Chlorocebus sabaeus TBCD – Tubulin folding cofactor D

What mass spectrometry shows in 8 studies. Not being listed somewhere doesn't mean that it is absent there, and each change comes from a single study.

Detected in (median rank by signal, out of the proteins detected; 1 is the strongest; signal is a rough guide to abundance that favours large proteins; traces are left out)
* Vero E6 cells (Chlorocebus sabaeus with Severe acute respiratory syndrome coronavirus 2) — rank 260 of 2900 (6 studies, 170 to 3100)
* COS-7 cells — rank 2100 of 7900 (1 study)
* Vero E6 cells — rank 1800 of 5100 (2 studies, 140 to 3400)

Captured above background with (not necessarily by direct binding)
* GFP-Rac1 Q61L pull-down vs GFP alone, in anti-GFP pull-downs from transfected COS7 cells: 19× (n=3)
* GFP-Rac1 P29S/Q61L pull-down vs GFP alone, in anti-GFP pull-downs from transfected COS7 cells: 28× (n=3)